Macaca mulatta TUBA4A, Tubulin alpha chain [F6QRE8]

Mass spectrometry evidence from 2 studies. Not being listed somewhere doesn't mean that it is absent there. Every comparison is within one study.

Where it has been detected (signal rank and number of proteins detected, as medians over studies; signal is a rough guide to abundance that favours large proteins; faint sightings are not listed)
hippocampus — no. 32 of 5800 (1 study)
supramarginal gyrus — no. 34 of 6200 (1 study)
superior temporal gyrus — no. 34 of 6000 (1 study)
frontal pole — no. 41 of 6000 (1 study)
hypothalamus — no. 52 of 6100 (1 study)
entorhinal cortex — no. 48 of 1300 (1 study)
primary visual cortex — no. 57 of 1200 (1 study)
dorsolateral prefrontal cortex — no. 82 of 1100 (1 study)
skeletal muscle — no. 130 of 2000 (1 study)
heart — no. 200 of 3300 (1 study)
femoral vein — no. 230 of 3300 (1 study)
spleen — no. 420 of 6400 (1 study)
skin of back — no. 410 of 5300 (1 study)
stomach — no. 470 of 6600 (1 study)
facial skin — no. 350 of 3400 (1 study)
ovary — no. 400 of 4400 (1 study)
pancreas — no. 450 of 5300 (1 study)
pituitary gland — no. 540 of 7200 (1 study)
thymus — no. 550 of 6800 (1 study)
carotid artery — no. 460 of 4500 (1 study)
kidney — no. 560 of 5900 (1 study)
liver — no. 550 of 4900 (1 study)
duodenum — no. 740 of 5900 (1 study)
femoral artery — no. 600 of 3500 (1 study)
fallopian tube — no. 840 of 6400 (1 study)
cecum — no. 860 of 6500 (1 study)
adrenal gland — no. 960 of 7100 (1 study)
lung — no. 950 of 6200 (1 study)
thyroid gland — no. 920 of 5000 (1 study)
ileocecum — no. 1000 of 5300 (1 study)
aortic arch — no. 980 of 4800 (1 study)
uterus — no. 1300 of 4800 (1 study)